## Phosphorylation sites in rapamycin-treated Saccharomyces cerevisiae lacking Rim15 versus wild type [1-162 of 651]

Yeast cells grown in synthetic dextrose complete medium were treated for 1 h with rapamycin, which inhibits TORC1 and mimics nutrient starvation. Cells lacking the kinase Rim15 were compared with wild-type cells given the same treatment. Rim15 is released from TORC1 control when TORC1 is inhibited and drives the quiescence program, partly by phosphorylating the endosulfines Igo1 and Igo2. Sites that fall in the mutant point to candidate Rim15-dependent phosphorylations.

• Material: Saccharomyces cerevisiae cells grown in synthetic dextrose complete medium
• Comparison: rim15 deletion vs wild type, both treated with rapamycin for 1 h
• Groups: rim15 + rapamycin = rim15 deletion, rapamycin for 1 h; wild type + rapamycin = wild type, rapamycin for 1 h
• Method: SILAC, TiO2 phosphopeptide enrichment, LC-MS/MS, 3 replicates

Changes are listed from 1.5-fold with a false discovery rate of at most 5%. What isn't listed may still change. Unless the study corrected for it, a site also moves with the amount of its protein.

Of 13191 phosphorylation sites compared, 223 were higher and 428 lower in “rim15 + rapamycin” than in “wild type + rapamycin”.

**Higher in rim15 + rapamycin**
ITR1 S37 (Myo-inositol transporter 1) [P30605]: 25x, 2/2 agree; ITR1 S26 (Myo-inositol transporter 1) [P30605]: 20x, 2/2 agree; ITR1 T43 (Myo-inositol transporter 1) [P30605]: 19x, 2/2 agree; GCN4 S17 (General control transcription factor GCN4) [P03069]: 19x, 2/2 agree; GCN4 S218 (General control transcription factor GCN4) [P03069]: 18x, 3/3 agree; ATG41 S3 (Autophagy-related protein 41) [Q12048]: 14x, 3/3 agree; ATG41 S6 (Autophagy-related protein 41) [Q12048]: 12x, 3/3 agree; PPR1 S160 (Pyrimidine pathway regulatory protein 1) [P07272]: 11x, 2/2 agree; ITR1 S31 (Myo-inositol transporter 1) [P30605]: 10x, 2/2 agree; TPO2 T109 (Polyamine transporter 2) [P53283]: 8.2x, 2/2 agree; PWP1 S63 (Periodic tryptophan protein 1) [P21304]: 7.2x, 2/2 agree; TPO2 T93 (Polyamine transporter 2) [P53283]: 6.6x, 2/2 agree; UBP3 S837 (Ubiquitin carboxyl-terminal hydrolase 3) [Q01477]: 6.4x, 2/2 agree; SUI3 S80 (Eukaryotic translation initiation factor 2 subunit beta) [P09064]: 6.4x, 3/3 agree; PAT1 S9 (Deadenylation-dependent mRNA-decapping factor PAT1) [P25644]: 6.2x, 2/2 agree; KIN2 Y637 (Serine/threonine-protein kinase KIN2) [P13186]: 5.9x, 2/2 agree; NIP1 S809 (Eukaryotic translation initiation factor 3 subunit C) [P32497]: 5.7x, 2/2 agree; ITR2 T603 (Myo-inositol transporter 2) [P30606]: 5.6x, 2/2 agree; VTC3 S198 (Vacuolar transporter chaperone 3 complex subunit 3) [Q02725]: 5.5x, 2/2 agree; BSC5 S465 (Bypass of stop codon protein 5) [P53755]: 5.5x, 2/2 agree; INO1 S42 (Inositol-3-phosphate synthase) [P11986]: 5.2x, 2/2 agree; GPC1 S78 (Glycerophosphocholine acyltransferase 1) [P48236]: 5.2x, 3/3 agree; TPM2 S74 (Tropomyosin-2) [P40414]: 5.2x, 3/3 agree; KIN2 S641 (Serine/threonine-protein kinase KIN2) [P13186]: 5.1x, 3/3 agree.
NOT5 T263 (General negative regulator of transcription subunit 5) [Q12514]: 5x, 3/3 agree; SSD1 Y688 (Protein SSD1) [P24276]: 4.7x, 3/3 agree; TIF5 S151 (Eukaryotic translation initiation factor 5) [P38431]: 4.6x, 3/3 agree; ADE12 S143 (Adenylosuccinate synthetase) [P80210]: 4.5x, 3/3 agree; BUD3 S1449 (Bud site selection protein 3) [P25558]: 4.5x, 3/3 agree; BOP2 S383 (Protein BOP2) [Q06150]: 4.3x, 3/3 agree; THR4 S467 (Threonine synthase) [P16120]: 4.3x, 3/3 agree; TIF4632 T868 (Eukaryotic initiation factor 4F subunit p130) [P39936]: 4.2x, 2/2 agree; POA1 S59 (ADP-ribose 1''-phosphate phosphatase) [P38218]: 4.2x, 3/3 agree; RPC53 S224 (DNA-directed RNA polymerase III subunit RPC4) [P25441]: 4.1x, 3/3 agree; YTA7 S1206 (ATPase histone chaperone YTA7) [P40340]: 4.1x, 3/3 agree; YLR363W-A S51 (Uncharacterized protein YLR363W-A) [Q3E747]: 4.1x, 3/3 agree; STE50 S248 (Protein STE50) [P25344]: 4x, 3/3 agree; GIP3 S269 (GLC7-interacting protein 3) [Q03016]: 4x, 3/3 agree; MTC1 T266 (Maintenance of telomere capping protein 1) [P47018]: 4x, 3/3 agree; UBC1 S153 (Ubiquitin-conjugating enzyme E2 1) [P21734]: 4x, 3/3 agree; SLT2 Y192 (Mitogen-activated protein kinase SLT2/MPK1) [Q00772]: 3.9x, 3/3 agree; YIL161W S32 (Uncharacterized protein YIL161W) [P40449]: 3.9x, 2/2 agree; NBP1 S287 (NAP1-binding protein) [P52919]: 3.8x, 2/2 agree; RUD3 S55 (GRIP domain-containing protein RUD3) [Q12234]: 3.8x, 3/3 agree; KTD1 S182 (Protein-toxin resistance protein KTD1) [P39548]: 3.7x, 3/3 agree; CAF20 T102 (Cap-associated protein CAF20) [P12962]: 3.6x, 3/3 agree; TOM70 T232 (Mitochondrial import receptor subunit TOM70) [P07213]: 3.6x, 3/3 agree; CCR4 S278 (CCR4-Not complex 3'-5'-exoribonuclease subunit Ccr4) [P31384]: 3.5x, 3/3 agree.
KIC1 S724 (Serine/threonine-protein kinase KIC1) [P38692]: 3.5x, 2/2 agree; NPR2 T146 (Nitrogen permease regulator 2) [P39923]: 3.5x, 3/3 agree; PSK1 S1035 (Serine/threonine-protein kinase PSK1) [P31374]: 3.5x, 3/3 agree; ESC1 S1348 (Silent chromatin protein ESC1) [Q03661]: 3.4x, 3/3 agree; STE50 S240 (Protein STE50) [P25344]: 3.4x, 3/3 agree; SLA2 T296 (Protein SLA2) [P33338]: 3.4x, 3/3 agree; PFK1 S895 (ATP-dependent 6-phosphofructokinase subunit alpha) [P16861]: 3.4x, 3/3 agree; TIF4631 S920 (Eukaryotic initiation factor 4F subunit p150) [P39935]: 3.3x, 3/3 agree; TIF4631 S916 (Eukaryotic initiation factor 4F subunit p150) [P39935]: 3.3x, 3/3 agree; GRX2 S94 (Glutaredoxin-2) [P17695]: 3.3x, 3/3 agree; BOI2 S375 (BEM1-interacting protein 2) [P39969]: 3.3x, 3/3 agree; YGR126W T49 (Uncharacterized protein YGR126W) [P53274]: 3.3x, 3/3 agree; XRS2 S542 (DNA repair protein XRS2) [P33301]: 3.3x, 3/3 agree; STE50 T244 (Protein STE50) [P25344]: 3.3x, 3/3 agree; SUI3 S3 (Eukaryotic translation initiation factor 2 subunit beta) [P09064]: 3.2x, 3/3 agree; GRX2 S91 (Glutaredoxin-2) [P17695]: 3.2x, 3/3 agree; MON2 S571 (Protein MON2) [P48563]: 3.2x, 3/3 agree; TPO2 T45 (Polyamine transporter 2) [P53283]: 3.2x, 3/3 agree; CHS5 T334 (Chitin biosynthesis protein CHS5) [Q12114]: 3.1x, 3/3 agree; AVT1 S31 (Vacuolar amino acid transporter 1) [P47082]: 3.1x, 3/3 agree; HXT1 S46 (Low-affinity glucose transporter HXT1) [P32465]: 3.1x, 3/3 agree; PWP1 S266 (Periodic tryptophan protein 1) [P21304]: 3.1x, 3/3 agree; SYH1 S332 (SMY2 homolog 2) [Q02875]: 3.1x, 3/3 agree; DIG1 S142 (Down-regulator of invasive growth 1) [Q03063]: 3x, 3/3 agree.
LTE1 S548 (Guanine nucleotide exchange factor LTE1) [P07866]: 3x, 3/3 agree; EFR3 S727 (Protein EFR3) [Q03653]: 3x, 3/3 agree; HAP2 T265 (Transcriptional activator HAP2) [P06774]: 3x, 3/3 agree; BNI5 S350 (Bud neck protein 5) [P53890]: 3x, 3/3 agree; PAB1 S119 (Polyadenylate-binding protein, cytoplasmic and nuclear) [P04147]: 3x, 3/3 agree; MSH6 S145 (DNA mismatch repair protein MSH6) [Q03834]: 2.9x, 3/3 agree; ACE2 S714 (Metallothionein expression activator) [P21192]: 2.9x, 3/3 agree; SLA2 T298 (Protein SLA2) [P33338]: 2.9x, 3/3 agree; DSF2 S323 (Protein DSF2) [P38213]: 2.9x, 3/3 agree.

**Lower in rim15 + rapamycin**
RIM15 S1531 (Serine/threonine-protein kinase RIM15) [P43565]: 22x, 3/3 agree; RIM15 S1518 (Serine/threonine-protein kinase RIM15) [P43565]: 21x, 3/3 agree; IGO2 S63 (mRNA stability protein IGO2) [Q9P305]: 19x, 3/3 agree; RIM15 T747 (Serine/threonine-protein kinase RIM15) [P43565]: 15x, 3/3 agree; LAM6 S58 (Membrane-anchored lipid-binding protein LAM6) [Q08001]: 8.7x, 3/3 agree; DSE3 S21 (Protein DSE3) [Q08729]: 8.7x, 3/3 agree; HSP26 T42 (Heat shock protein 26) [P15992]: 8.6x, 3/3 agree; MSA1 S52 (G1-specific transcription factors activator MSA1) [Q08471]: 8.6x, 3/3 agree; MLF3 S306 (Protein MLF3) [P32047]: 8.6x, 3/3 agree; PLM2 S295 (Protein PLM2) [Q04383]: 8.2x, 2/2 agree; INH1 S23 (F(1)-ATPase inhibitor IF(1), mitochondrial) [P01097]: 8x, 3/3 agree; GCR1 T447 (Glycolytic genes transcriptional activator GCR1) [P07261]: 7.9x, 3/3 agree; TYE7 T237 (Transcription factor TYE7) [P33122]: 7.9x, 3/3 agree; TMC1 S2 (AN1-type zinc finger protein TMC1) [Q08422]: 7.9x, 3/3 agree; YAT2 S752 (Carnitine O-acetyltransferase YAT2) [P40017]: 7.8x, 2/2 agree; STP4 S343 (Zinc finger protein STP4) [Q07351]: 7.7x, 2/2 agree; PLM2 S302 (Protein PLM2) [Q04383]: 7.5x, 2/2 agree; HCM1 T447 (Forkhead transcription factor HCM1) [P25364]: 7.3x, 3/3 agree; TSL1 S49 (Trehalose synthase complex regulatory subunit TSL1) [P38427]: 7.3x, 3/3 agree; TMC1 S58 (AN1-type zinc finger protein TMC1) [Q08422]: 7.3x, 3/3 agree; GAC1 S10 (Serine/threonine-protein phosphatase 1 regulatory subunit GAC1) [P28006]: 7.3x, 3/3 agree; TSL1 S135 (Trehalose synthase complex regulatory subunit TSL1) [P38427]: 7.2x, 3/3 agree; CLG1 S431 (PHO85 cyclin CLG1) [P35190]: 6.9x, 2/2 agree; GAP1 S72 (General amino-acid permease GAP1) [P19145]: 6.8x, 3/3 agree; NRG2 S100 (Probable transcriptional regulator NRG2) [P38082]: 6.5x, 2/2 agree.
PIK1 T608 (Phosphatidylinositol 4-kinase PIK1) [P39104]: 6.5x, 2/2 agree; YAT2 S783 (Carnitine O-acetyltransferase YAT2) [P40017]: 6.3x, 2/2 agree; NRG2 T99 (Probable transcriptional regulator NRG2) [P38082]: 6.2x, 2/2 agree; STP4 T191 (Zinc finger protein STP4) [Q07351]: 6.1x, 3/3 agree; PLM2 T340 (Protein PLM2) [Q04383]: 6x, 3/3 agree; TMC1 S54 (AN1-type zinc finger protein TMC1) [Q08422]: 5.9x, 3/3 agree; PIK1 S605 (Phosphatidylinositol 4-kinase PIK1) [P39104]: 5.8x, 3/3 agree; GAC1 S389 (Serine/threonine-protein phosphatase 1 regulatory subunit GAC1) [P28006]: 5.8x, 2/2 agree; NET1 S362 (Nucleolar protein NET1) [P47035]: 5.7x, 3/3 agree; NET1 S259 (Nucleolar protein NET1) [P47035]: 5.7x, 3/3 agree; AIM44 S720 (Altered inheritance of mitochondria protein 44) [Q99299]: 5.7x, 3/3 agree; TSL1 S157 (Trehalose synthase complex regulatory subunit TSL1) [P38427]: 5.7x, 3/3 agree; RIM15 S1557 (Serine/threonine-protein kinase RIM15) [P43565]: 5.7x, 3/3 agree; HCM1 S453 (Forkhead transcription factor HCM1) [P25364]: 5.5x, 3/3 agree; TDH1 S125 (Glyceraldehyde-3-phosphate dehydrogenase 1) [P00360]: 5.5x, 2/2 agree; TSL1 S147 (Trehalose synthase complex regulatory subunit TSL1) [P38427]: 5.5x, 3/3 agree; HOF1 S313 (Cytokinesis protein 2) [Q05080]: 5.4x, 3/3 agree; IMH1 S839 (Golgin IMH1) [Q06704]: 5.4x, 2/2 agree; URC2 S219 (Uracil catabolism protein 2) [Q04411]: 5.4x, 2/2 agree; HCM1 T479 (Forkhead transcription factor HCM1) [P25364]: 5.4x, 3/3 agree; TYE7 S28 (Transcription factor TYE7) [P33122]: 5.3x, 2/2 agree; HLR1 S375 (Protein HLR1) [Q04429]: 5.3x, 2/2 agree; HLR1 S378 (Protein HLR1) [Q04429]: 5.3x, 2/2 agree; NET1 S317 (Nucleolar protein NET1) [P47035]: 5.3x, 3/3 agree; LYS20 T396 (Homocitrate synthase, cytosolic isozyme) [P48570]: 5.3x, 3/3 agree.
GLN1 S315 (Glutamine synthetase) [P32288]: 5.2x, 2/2 agree; FUN19 S5 (SWIRM domain-containing protein FUN19) [P28003]: 5.2x, 3/3 agree; BUD4 S987 (Bud site selection protein 4) [P47136]: 5.2x, 3/3 agree; BAP2 S4 (Leu/Val/Ile amino-acid permease) [P38084]: 5.2x, 3/3 agree; MEP2 S490 (Ammonium transporter MEP2) [P41948]: 5.2x, 3/3 agree; YFR016C T847 (Uncharacterized protein YFR016C) [P43597]: 5.1x, 2/2 agree; SHE3 S361 (SWI5-dependent HO expression protein 3) [P38272]: 5.1x, 3/3 agree; SML1 S87 (Ribonucleotide reductase inhibitor protein SML1) [Q04964]: 5.1x, 3/3 agree; GAT2 S292 (Protein GAT2) [P40209]: 5x, 3/3 agree; NET1 S178 (Nucleolar protein NET1) [P47035]: 5x, 3/3 agree; SWI6 S170 (Regulatory protein SWI6) [P09959]: 5x, 3/3 agree; BRL1 T38 (Nucleus export protein BRL1) [P38770]: 5x, 2/2 agree; BRL1 S40 (Nucleus export protein BRL1) [P38770]: 5x, 2/2 agree; YBR138C S241 (Uncharacterized protein YBR138C) [P38277]: 4.9x, 3/3 agree; MEP2 S460 (Ammonium transporter MEP2) [P41948]: 4.9x, 3/3 agree; GSY1 S655 (Glycogen [starch] synthase isoform 1) [P23337]: 4.9x, 3/3 agree; PRE2 S51 (Proteasome subunit beta type-5) [P30656]: 4.9x, 3/3 agree; ACF4 S9 (Assembly-complementing factor 4) [P47129]: 4.9x, 3/3 agree; UIP4 S140 (ULP1-interacting protein 4) [Q08926]: 4.9x, 3/3 agree; ORM2 T36 (Protein ORM2) [Q06144]: 4.8x, 3/3 agree; CDC14 S537 (Tyrosine-protein phosphatase CDC14) [Q00684]: 4.8x, 3/3 agree; FCY2 S18 (Purine-cytosine permease FCY2) [P17064]: 4.8x, 3/3 agree; WHI4 S308 (Protein WHI4) [Q07655]: 4.7x, 3/3 agree; YBR138C S120 (Uncharacterized protein YBR138C) [P38277]: 4.7x, 2/2 agree; HBT1 S363 (Protein HBT1) [Q07653]: 4.7x, 3/3 agree.
YMR181C T2 (Uncharacterized protein YMR181C) [Q03231]: 4.7x, 3/3 agree; AUR1 S395 (Inositol phosphorylceramide synthase catalytic subunit AUR1) [P36107]: 4.7x, 2/2 agree; STU2 S602 (Protein STU2) [P46675]: 4.7x, 3/3 agree; WSC4 S502 (Cell wall integrity and stress response component 4) [P38739]: 4.6x, 3/3 agree; GLC3 S190 (1,4-alpha-glucan-branching enzyme) [P32775]: 4.6x, 3/3 agree; YMR181C S47 (Uncharacterized protein YMR181C) [Q03231]: 4.6x, 3/3 agree.

Sites on Rim15 itself fall sharply, which reflects the missing protein rather than signalling. Igo2 S63, the site Rim15 phosphorylates to inhibit PP2A-Cdc55, is among the most reduced, alongside sites on stress and storage proteins such as Tsl1, Hsp26 and Gac1. Sites on the inositol transporter Itr1 and on Gcn4 rise most in the mutant.